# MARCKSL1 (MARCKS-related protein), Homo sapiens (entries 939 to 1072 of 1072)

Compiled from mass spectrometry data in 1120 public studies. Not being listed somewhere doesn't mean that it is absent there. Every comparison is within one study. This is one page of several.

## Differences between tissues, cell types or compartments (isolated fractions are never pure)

• immune-enriched vs tumor-enriched cellular neighborhood, in archival FFPE triple-negative breast cancer tissue, laser-microdissected cellular neighborhoods: 4.7x lower (n=4)
• membrane/organelle fraction vs cytosol, resting cells, in Homo sapiens CD4+ T cells: 1.3x higher (n=3)
• isolated cerebral vessels vs bulk cortical tissue, in cortical brain tissue of healthy adult humans: 3.9x lower (n=4)
• embryonic stem cells vs foreskin fibroblasts, in Homo sapiens: 4.7x higher (n=3)
• FOXJ1-positive vs FOXJ1-negative epithelium, in laser-microdissected epithelial cells from human fallopian tube lesions and high-grade serous carcinoma: 2.6x lower (n=25)
• fibroblasts vs iPSCs, in Homo sapiens: 4.1x lower (n=3)
• foreskin fibroblasts vs H9 embryonic stem cells, in Homo sapiens: 2.6x lower (n=3)
• foreskin fibroblasts vs HS980 embryonic stem cells, in Homo sapiens: 3.4x lower (n=3)
• nuclear vs cytoplasmic fraction, mock-infected, in Homo sapiens foreskin fibroblasts: 4.8x lower (n=3)
• HBMEC/ciB vs hCMEC/D3 plasma membrane, in Homo sapiens plasma membrane: 4.3x higher (n=3)
• immortalized HCMEC/D3 cells vs primary HBMVEC, in Homo sapiens: 3.3x lower (n=3)
• nuclear fraction vs cytoplasmic fraction, in Homo sapiens HEK293F cells: 2.7x lower (n=4)
• microsomes vs cell lysate, in human HEK293T cells expressing cleavable epitope-tagged REEP5: 3.1x higher (n=3)
• hepatic stellate cells vs hepatocytes, in Homo sapiens: 16x higher (n=3)
• HLE cells vs PH5CH hepatocytes, in Homo sapiens: 12x lower (n=3)
• HT-29 cells vs iPSCs, in Homo sapiens: 1.5x lower (n=3)
• hiPS cells vs HEK293 cells, both carrying inducible KRAB-dCas9, in Homo sapiens: 13x higher (n=3)
• KURAMOCHI vs CAOV3 cells, in Homo sapiens: 2.7x higher (n=6)
• CD44-negative GLAST-negative oligodendrocyte-like cells vs CD44-positive GLAST-positive astrocyte-like cells, in sorted cells of the IDH1-mutant astrocytoma-derived line LGG275 after growth factor withdrawal: 1.8x higher (n=3)
• liver sinusoidal endothelial cells vs hepatocytes, in Homo sapiens: 41x higher (n=3)
• MCF-7 vs HEK293 cells, in Homo sapiens: 5.2x lower (n=3)
• MoVes vs small EVs, in extracellular vesicles from human MDA-MB-231 breast cancer cells: 1.7x lower (n=3)
• extracellular vesicle fraction vs soluble factor fraction, in serum-free conditioned medium of human MRC5 lung fibroblasts: 4.6x higher (n=5)
• hSYN1::dTomato+ neurons vs SOX2::EGFP+ progenitors at day 90, in Homo sapiens: 1.3x higher (n=3)
• hSYN1::dTomato+ neurons vs SOX2::EGFP+ progenitors at day 120, in Homo sapiens: 1.3x higher (n=3)
• ductal organoids vs exocrine tissue, in Homo sapiens: 20x higher (n=2)
• RKO cells vs iPSCs, in Homo sapiens: 1.5x lower (n=3)
• spinal cord vs cerebral cortex, in formalin-fixed paraffin-embedded mid-gestation human fetal brain tissue (14-16 gestational weeks): 1.8x lower (n=6)
• small extracellular vesicles vs cell lysate, in human SW480 colorectal cancer cells: 7.6x higher (n=3)
• large extracellular vesicles vs cell lysate, in human SW480 colorectal cancer cells: 9.3x higher (n=3)
• small membrane-bound remnants vs cell lysate, in human SW480 colorectal cancer cells: 5.8x higher (n=3)
• small extracellular vesicles vs cell lysate, in human SW620 colorectal cancer cells: 14x higher (n=3)
• large extracellular vesicles vs cell lysate, in human SW620 colorectal cancer cells: 16x higher (n=3)
• small membrane-bound remnants vs cell lysate, in human SW620 colorectal cancer cells: 6.9x higher (n=3)
• extracellular vesicles vs whole cell lysate, in Homo sapiens trophectoderm stem cells: 9.6x higher (n=6)
• white matter vs cortex in control brain, in laser-microdissected formalin-fixed post-mortem human brain tissue: 6.5x higher (n=3)
• ZR-75 exosomes vs MCF7 exosomes, in Homo sapiens extracellular vesicles: 3.3x lower (n=4)

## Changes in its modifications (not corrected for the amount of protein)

• K106 acetylation (P49006): HDAC3 knockout with catalytically inactive HDAC3 vs wild type, in human HAP1 cells: 1.5x lower (n=3)
• K99 acetylation (P49006): HDAC3 knockout with catalytically inactive HDAC3 vs wild type, in human HAP1 cells: 1.3x lower (n=3)
• S101 phosphorylation (P49006): 30 min anti-IgM stimulation vs unstimulated, both with DMSO solvent, in human BL-2 Burkitt lymphoma cells: 2.6x higher (n=2)
• S101 phosphorylation (P49006): 10% serum (10 min) vs untreated, in human BT-474 cells: 3.9x lower (n=4)
• S101 phosphorylation (P49006): 10% serum (10 min) vs untreated, in human MIA PaCa-2 cells: 2.8x lower (n=4)
• S101 phosphorylation (P49006): 10% serum (10 min) vs untreated, in human ML-1 cells: 1.7x lower (n=4)
• S101 phosphorylation (P49006): lapatinib (24 h) vs DMSO, in human OE19 oesophageal adenocarcinoma cells: 2.5x lower (n=3)
• S104 phosphorylation (P49006): hypoxia and glucose deprivation vs normoxia and glucose-replete, in human 5637 bladder cancer cells: 2.8x lower (n=3)
• S104 phosphorylation (P49006): CT45 siRNA vs control siRNA, untreated, in human 59M ovarian cancer cells: 2.1x lower (n=4)
• S104 phosphorylation (P49006): CT45 siRNA vs control siRNA, carboplatin, in human 59M ovarian cancer cells: 4.1x lower (n=4)
• S104 phosphorylation (P49006): 10% serum (10 min) vs untreated, in human BT-474 cells: 2x lower (n=4)
• S104 phosphorylation (P49006): 10% serum (10 min) vs untreated, in human DLD-1 cells: 1.5x higher (n=4)
• S104 phosphorylation (P49006): calcium ionophore-derived EVs (30 min) vs PBS, in human HMEC-1 microvascular endothelial cells: 1.6x higher (n=3)
• S104 phosphorylation (P49006): 500 nM HSND80 (24 h) vs DMSO, in human MDA-MB-231 breast cancer cells: 2.1x higher (n=4)
• S104 phosphorylation (P49006): vvDD-IL2 vaccinia virus infection vs mock, in human PANC-1 pancreatic carcinoma cells: 1.4x higher (n=4)
• S104 phosphorylation (P49006): okadaic acid vs untreated, in human retinal pigment epithelial cells: 2.2x lower (n=3)
• S104 phosphorylation (P49006): kinase-dead DYRK1A(K188R)-SFB vs wild-type DYRK1A-SFB overexpression, in human RPE-1 retinal pigment epithelial cells: 1.3x higher (n=4)
• S104 phosphorylation (P49006): 4 days vs 0 min of differentiation, in human pluripotent stem cells differentiating into cerebral organoids: 3.2x higher (n=4)
• S104 phosphorylation (P49006): 8 days vs 0 min of differentiation, in human pluripotent stem cells differentiating into cerebral organoids: 4.6x higher (n=4)
• S104 phosphorylation (P49006): MRTX1257 (72 h) vs DMSO, in human SW837 colorectal cancer cells: 2.4x lower (n=4)
• S104 phosphorylation (P49006): hypoxia and glucose deprivation vs normoxia and glucose-replete, in human T24 bladder cancer cells: 3.1x lower (n=3)
• S120 phosphorylation (P49006): hypoxia and glucose deprivation vs normoxia and glucose-replete, in human 5637 bladder cancer cells: 2.9x higher (n=3)
• S120 phosphorylation (P49006): 30 min anti-IgM stimulation vs unstimulated, both with DMSO solvent, in human BL-2 Burkitt lymphoma cells: 1.6x higher (n=2)
• S120 phosphorylation (P49006): vvDD-IL2 vaccinia virus infection vs mock, in human PANC-1 pancreatic carcinoma cells: 1.8x higher (n=4)
• S135 phosphorylation (P49006): USP7 inhibitor (4 h) vs untreated, in human retinal pigment epithelial cells: 1.7x lower (n=2)
• S135 phosphorylation (P49006): okadaic acid vs untreated, in human retinal pigment epithelial cells: 1.4x lower (n=3)
• S151 phosphorylation (P49006): SARS-CoV-2 infection (24 h) vs mock, in human A549-ACE2 cells: 3.2x higher (n=3)
• S151 phosphorylation (P49006): vvDD-IL2 vaccinia virus infection vs mock, in human PANC-1 pancreatic carcinoma cells: 1.6x higher (n=4)
• S151 phosphorylation (P49006): USP7 inhibitor (2 h) vs untreated, in human retinal pigment epithelial cells: 1.5x higher (n=3)
• S151 phosphorylation (P49006): USP7 inhibitor (4 h) vs untreated, in human retinal pigment epithelial cells: 2.5x higher (n=2)
• S151 phosphorylation (P49006): 8 days vs 0 min of differentiation, in human pluripotent stem cells differentiating into cerebral organoids: 2.4x higher (n=4)
• S151 phosphorylation (P49006): TNF (3 h) vs DMSO vehicle, in human U937 cells (control clones): 3.4x higher (n=7)
• S165 phosphorylation (P49006): SARS-CoV-2 infection (24 h) vs mock, in human A549-ACE2 cells: 1.9x lower (n=3)
• S165 phosphorylation (P49006): DYRK1B-SFB overexpression (doxycycline, 36 h) vs DYRK1B control line, in human RPE1 epithelial cells: 1.6x lower (n=2)
• S22 phosphorylation (P49006): hypoxia and glucose deprivation vs normoxia and glucose-replete, in human 5637 bladder cancer cells: 2.6x lower (n=3)
• S22 phosphorylation (P49006): CT45 siRNA vs control siRNA, untreated, in human 59M ovarian cancer cells: 2.8x lower (n=4)
• S22 phosphorylation (P49006): CT45 siRNA vs control siRNA, carboplatin, in human 59M ovarian cancer cells: 2.3x lower (n=4)
• S22 phosphorylation (P49006): 30 min anti-IgM stimulation vs unstimulated, both with DMSO solvent, in human BL-2 Burkitt lymphoma cells: 1.3x lower (n=2)
• S22 phosphorylation (P49006): MRTX1257 (24 h) vs DMSO, in human NCI-H358 lung cancer cells: 1.4x lower (n=4)
• S22 phosphorylation (P49006): monkeypox virus infection (24 h) vs mock, in human foreskin fibroblast HFF-1 cells: 1.7x lower (n=5)
• S22 phosphorylation (P49006): cardiac progenitor cell EVs (30 min) vs PBS, in human HMEC-1 microvascular endothelial cells: 1.6x higher (n=3)
• S22 phosphorylation (P49006): calcium ionophore-derived EVs (30 min) vs PBS, in human HMEC-1 microvascular endothelial cells: 3.1x higher (n=3)
• S22 phosphorylation (P49006): MRTX1257 (24 h) vs DMSO, in human MIA PaCa-2 pancreatic cancer cells: 1.9x lower (n=4)
• S22 phosphorylation (P49006): cisplatin for 24 h vs untreated, V5-CT45 cells, in human OVCAR5 ovarian cancer cells: 1.9x lower (n=4)
• S22 phosphorylation (P49006): copanlisib (24 h) vs vehicle control (24 h), in human pancreatic ductal adenocarcinoma cells: 2.3x lower (n=3)
• S22 phosphorylation (P49006): copanlisib plus subasumstat (24 h) vs vehicle control (24 h), in human pancreatic ductal adenocarcinoma cells: 2.3x lower (n=3)
• S22 phosphorylation (P49006): USP7 inhibitor (2 h) vs untreated, in human retinal pigment epithelial cells: 1.3x lower (n=3)
• S22 phosphorylation (P49006): USP7 inhibitor (4 h) vs untreated, in human retinal pigment epithelial cells: 1.6x lower (n=2)
• S22 phosphorylation (P49006): okadaic acid vs untreated, in human retinal pigment epithelial cells: 1.4x lower (n=3)
• S22 phosphorylation (P49006): DYRK1B-SFB overexpression (doxycycline, 36 h) vs DYRK1B control line, in human RPE1 epithelial cells: 1.3x lower (n=2)
• S22 phosphorylation (P49006): MRTX1257 (24 h) vs DMSO, in human SW837 colorectal cancer cells: 1.5x lower (n=4)
• S22 phosphorylation (P49006): MRTX1257 (72 h) vs DMSO, in human SW837 colorectal cancer cells: 1.7x lower (n=4)
• S36 phosphorylation (P49006): CT45 siRNA vs control siRNA, untreated, in human 59M ovarian cancer cells: 2.6x lower (n=4)
• S36 phosphorylation (P49006): SARS-CoV-2 infection (24 h) vs mock, in human A549-ACE2 cells: 2.2x lower (n=3)
• S36 phosphorylation (P49006): activation for 15 min vs unstimulated, in human Jurkat T cells: 2.7x lower (n=3)
• S36 phosphorylation (P49006): activation for 6 h vs unstimulated, in human Jurkat T cells: 2.1x lower (n=3)
• S36 phosphorylation (P49006): activation for 18 h vs unstimulated, in human Jurkat T cells: 2.7x lower (n=3)
• S36 phosphorylation (P49006): cisplatin for 24 h vs untreated, V5 control cells, in human OVCAR5 ovarian cancer cells: 9.1x higher (n=4)
• S36 phosphorylation (P49006): brigatinib (2.5 µM, 24 h) vs untreated, in human OVCAR-8 ovarian cancer cells: 2.3x lower (n=3)
• S36 phosphorylation (P49006): vvDD-IL2 vaccinia virus infection vs mock, in human PANC-1 pancreatic carcinoma cells: 2x lower (n=4)
• S36 phosphorylation (P49006): MRTX1257 (72 h) vs DMSO, in human SW837 colorectal cancer cells: 1.5x lower (n=4)
• S36 phosphorylation (P49006): lipid-tethered Siglec-9 glycopolypeptide vs vehicle, both with LPS for 5 min, in CMAS knockout THP-1 macrophages stimulated with LPS: 1.3x higher (n=3)
• S41 phosphorylation (P49006): 30 min anti-IgM stimulation vs unstimulated, both with DMSO solvent, in human BL-2 Burkitt lymphoma cells: 1.4x higher (n=2)
• S41 phosphorylation (P49006): cisplatin for 24 h vs untreated, V5-CT45 cells, in human OVCAR5 ovarian cancer cells: 2.4x higher (n=4)
• S41 phosphorylation (P49006): copanlisib (24 h) vs vehicle control (24 h), in human pancreatic ductal adenocarcinoma cells: 2.1x lower (n=3)
• S41 phosphorylation (P49006): copanlisib plus subasumstat (24 h) vs vehicle control (24 h), in human pancreatic ductal adenocarcinoma cells: 2.1x lower (n=3)
• S48 phosphorylation (P49006): vvDD-IL2 vaccinia virus infection vs mock, in human PANC-1 pancreatic carcinoma cells: 2.4x higher (n=4)
• S48 phosphorylation (P49006): DYRK1B-SFB overexpression (doxycycline, 36 h) vs DYRK1B control line, in human RPE1 epithelial cells: 2.3x higher (n=2)
• S93 phosphorylation (P49006): activation for 6 h vs unstimulated, in human Jurkat T cells: 3.8x higher (n=3)
• T122 phosphorylation (P49006): 30 min anti-IgM stimulation vs unstimulated, both with DMSO solvent, in human BL-2 Burkitt lymphoma cells: 2.8x higher (n=2)
• T14 phosphorylation (P49006): MRTX1257 (24 h) vs DMSO, in human MIA PaCa-2 pancreatic cancer cells: 1.3x lower (n=4)
• T14 phosphorylation (P49006): copanlisib plus subasumstat (24 h) vs vehicle control (24 h), in human pancreatic ductal adenocarcinoma cells: 2.4x lower (n=3)
• T14 phosphorylation (P49006): okadaic acid vs untreated, in human retinal pigment epithelial cells: 1.5x higher (n=3)
• T14 phosphorylation (P49006): DYRK1A(WT)-SFB overexpression vs parental, in human RPE-1 retinal pigment epithelial cells: 1.9x higher (n=4)
• T14 phosphorylation (P49006): kinase-dead DYRK1A(K188R)-SFB vs wild-type DYRK1A-SFB overexpression, in human RPE-1 retinal pigment epithelial cells: 2.5x lower (n=4)
• T148 phosphorylation (P49006): hypoxia and glucose deprivation vs normoxia and glucose-replete, in human 5637 bladder cancer cells: 3.1x higher (n=3)
• T148 phosphorylation (P49006): CT45 siRNA vs control siRNA, untreated, in human 59M ovarian cancer cells: 3.8x lower (n=4)
• T148 phosphorylation (P49006): CT45 siRNA vs control siRNA, carboplatin, in human 59M ovarian cancer cells: 2.5x lower (n=4)
• T148 phosphorylation (P49006): SARS-CoV-2 infection (24 h) vs mock, in human A549-ACE2 cells: 3.8x higher (n=3)
• T148 phosphorylation (P49006): 30 min anti-IgM stimulation vs unstimulated, both with DMSO solvent, in human BL-2 Burkitt lymphoma cells: 1.4x higher (n=2)
• T148 phosphorylation (P49006): Salmonella infection (30 min) vs uninfected, in human HCT116 cells: 2.6x higher (n=3)
• T148 phosphorylation (P49006): Salmonella infection (2 h) vs uninfected, in human HCT116 cells: 3.3x higher (n=3)
• T148 phosphorylation (P49006): monkeypox virus infection (24 h) vs mock, in human foreskin fibroblast HFF-1 cells: quantified only in MPXV 24 h (n=5)
• T148 phosphorylation (P49006): MRTX1257 (24 h) vs DMSO, in human MIA PaCa-2 pancreatic cancer cells: 1.9x higher (n=4)
• T148 phosphorylation (P49006): cisplatin for 24 h vs untreated, V5-CT45 cells, in human OVCAR5 ovarian cancer cells: 6.4x lower (n=4)
• T148 phosphorylation (P49006): USP7 inhibitor (2 h) vs untreated, in human retinal pigment epithelial cells: 2.2x higher (n=3)
• T148 phosphorylation (P49006): USP7 inhibitor (4 h) vs untreated, in human retinal pigment epithelial cells: 3.5x higher (n=2)
• T148 phosphorylation (P49006): okadaic acid vs untreated, in human retinal pigment epithelial cells: 1.5x higher (n=3)
• T148 phosphorylation (P49006): 8 days vs 0 min of differentiation, in human pluripotent stem cells differentiating into cerebral organoids: 2.8x higher (n=4)
• T148 phosphorylation (P49006): lipid-tethered Siglec-9 glycopolypeptide vs vehicle, both with LPS for 5 min, in CMAS knockout THP-1 macrophages stimulated with LPS: 3.9x higher (n=3)
• T148 phosphorylation (P49006): 10 µM L41 (72 h) vs untreated, in human U251 glioblastoma cells: 1.8x higher (n=4)
• T54 phosphorylation (P49006): 8 days vs 0 min of differentiation, in human pluripotent stem cells differentiating into cerebral organoids: 1.5x higher (n=4)
• T85 phosphorylation (P49006): activation for 18 h vs unstimulated, in human Jurkat T cells: 2x higher (n=3)
• T85 phosphorylation (P49006): 10% serum (10 min) vs untreated, in human MIA PaCa-2 cells: 2.2x lower (n=4)
• T85 phosphorylation (P49006): cisplatin for 24 h vs untreated, V5-CT45 cells, in human OVCAR5 ovarian cancer cells: 2x lower (n=4)
• T85 phosphorylation (P49006): USP7 inhibitor (2 h) vs untreated, in human retinal pigment epithelial cells: 1.3x higher (n=3)
• T85 phosphorylation (P49006): USP7 inhibitor (4 h) vs untreated, in human retinal pigment epithelial cells: 1.4x higher (n=2)